**PF3D7_1466700 (60S ribosome subunit biogenesis protein NIP7 homolog), Plasmodium falciparum**

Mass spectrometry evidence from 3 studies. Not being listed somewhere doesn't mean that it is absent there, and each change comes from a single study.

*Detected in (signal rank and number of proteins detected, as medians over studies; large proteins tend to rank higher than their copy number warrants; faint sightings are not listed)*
- cultured cells; no. 690 of 3800 (2 studies, 640 to 750)
- gametocytes; no. 900 of 4300 (1 study)
- asexual blood stage (Plasmodium falciparum with Homo sapiens); no. 1200 of 5900 (1 study)

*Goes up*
- Plasmodium falciparum parasites in cultured human red blood cells, whole cell lysate | GID1 knockout vs wild type | 1.6× (n=5)
- Plasmodium falciparum parasites in cultured human red blood cells, whole cell lysate | GID2 knockout vs wild type | 2× (n=5)